Ppp1r9a Neurabin-1, Rattus norvegicus

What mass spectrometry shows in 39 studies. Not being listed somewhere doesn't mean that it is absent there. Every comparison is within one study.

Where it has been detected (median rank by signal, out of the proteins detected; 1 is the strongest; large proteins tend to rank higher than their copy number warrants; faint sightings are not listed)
- visual cortex	#320 of 1900 (1 study)
- lateral septum	#730 of 3800 (1 study)
- nucleus accumbens	#1000 of 5900 (2 studies, 570 to 1400)
- neocortex	#760 of 3300 (1 study)
- medial prefrontal cortex	#980 of 4500 (1 study)
- medial amygdala	#1100 of 4500 (1 study)
- cerebral cortex	#980 of 3900 (1 study)
- hippocampus	#1100 of 4400 (9 studies, middle half 880 to 1100)
- cortical neurons	#1300 of 4700 (1 study)
- INS-1 832/13 cells	#1100 of 3200 (1 study)
- neurointermediate lobe of pituitary	#1900 of 7400 (2 studies, 1700 to 2100)
- cerebellum molecular layer	#1700 of 5100 (1 study)
- cerebellar white matter	#1700 of 4900 (1 study)
- frontal cortex	#2000 of 5800 (2 studies, 680 to 3300)
- brain	#1600 of 3300 (6 studies, 960 to 1700)
- testis	#1800 of 2800 (1 study)
- INS-1E cells	#3500 of 10000 (1 study)
- spinal cord	#2900 of 6200 (3 studies, 1700 to 3900)
- INS-1 cells	#3100 of 5000 (1 study)
- glomerulus	#4200 of 6200 (1 study)
- heart	#4400 of 6700 (1 study)
- primitive heart tube	#4800 of 7100 (1 study)

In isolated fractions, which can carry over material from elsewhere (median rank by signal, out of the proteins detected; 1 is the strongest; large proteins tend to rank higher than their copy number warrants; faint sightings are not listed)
- forebrain, postsynaptic density lattice	#72 of 360 (1 study)
- INS-1E cells, nucleus	#550 of 9300 (1 study)
- frontal cortex, synaptosomes	#560 of 6700 (1 study)
- cultured neurons, membranes	#420 of 2300 (1 study)
- hippocampus, synaptoneurosomes	#750 of 3800 (1 study)
- striatum, membranes	#690 of 2400 (1 study)

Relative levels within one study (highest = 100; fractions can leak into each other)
- brain 100, testis 10
- fractions of INS-1E cells: nucleus 100, whole 6, membranes 2, cytoplasm 1

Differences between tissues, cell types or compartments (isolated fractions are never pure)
- cytoplasm vs total lysate — Rattus norvegicus INS-1E cells — 5.3× lower (n=3)
- membrane fraction vs total lysate — Rattus norvegicus INS-1E cells — 3.2× lower (n=3)
- nucleus vs total lysate — Rattus norvegicus INS-1E cells — 17× higher (n=3)